Title: PCR1 – Pyrroline-5-carboxylate reductase in Chlamydomonas reinhardtii

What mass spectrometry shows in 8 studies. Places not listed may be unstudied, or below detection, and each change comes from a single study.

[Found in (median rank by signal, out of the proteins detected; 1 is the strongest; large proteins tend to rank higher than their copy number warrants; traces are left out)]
  cultured cells — no. 720 of 1900 (8 studies, middle half 630 to 800)

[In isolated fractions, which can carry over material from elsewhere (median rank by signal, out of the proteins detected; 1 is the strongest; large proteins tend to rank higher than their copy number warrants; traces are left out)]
  cultured cells, mitochondria — no. 140 of 600 (1 study)

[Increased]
  cultures of Chlamydomonas reinhardtii low-starch strain CC-4325 sta1-1 grown in TAP medium | 0.2 M NaCl for 18 h vs time-matched control without added NaCl | 1.4x (n=2)